== CDK11B – Uncharacterized protein in Sus scrofa ==

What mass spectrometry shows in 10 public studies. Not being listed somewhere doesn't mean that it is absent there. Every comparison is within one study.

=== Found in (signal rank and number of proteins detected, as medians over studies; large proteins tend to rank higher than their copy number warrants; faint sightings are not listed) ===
- granulosa cells	#820 of 4300 (1 study)
- pancreatic ductal organoids	#1500 of 8300 (1 study)
- peripheral blood mononuclear cells	#1200 of 2800 (1 study)
- cecum	#1400 of 3500 (1 study)
- endometrium	#1900 of 5100 (1 study)
- left ventricle	#2000 of 5000 (1 study)
- proximal colon	#1800 of 3500 (1 study)
- right ventricle	#2300 of 5000 (1 study)
- ileum	#1900 of 3300 (1 study)
- jejunum	#2000 of 3500 (1 study)
- left atrium	#2500 of 5200 (1 study)
- right atrium	#2700 of 5200 (1 study)
- lung	#3000 of 6100 (1 study)
- pancreas	#3200 of 6900 (1 study)
- lung	#2900 of 4600 (1 study)
- liver	#3300 of 5600 (1 study)